== Rattus norvegicus Mospd1 (Motile sperm domain-containing protein 1) [Q5RJS6] ==

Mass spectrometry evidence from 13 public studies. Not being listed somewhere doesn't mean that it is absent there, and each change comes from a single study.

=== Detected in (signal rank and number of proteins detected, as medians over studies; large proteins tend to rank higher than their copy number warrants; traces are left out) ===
heart left ventricle  no. 1500 of 3400 (3 studies, 1400 to 1600)
NR8383 cells  no. 2400 of 6000 (1 study)
heart  no. 2800 of 5500 (4 studies, 2200 to 3700)
cardiomyocytes  no. 3300 of 5500 (1 study)
spinal cord  no. 3500 of 6000 (2 studies, 3000 to 4000)
primitive heart tube  no. 4500 of 7100 (1 study)

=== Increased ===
membrane-enriched fraction of rat L6 myoblast cell line differentiated into myotubes | 7-day myotubes vs undifferentiated myoblasts | 1.5x (n=3)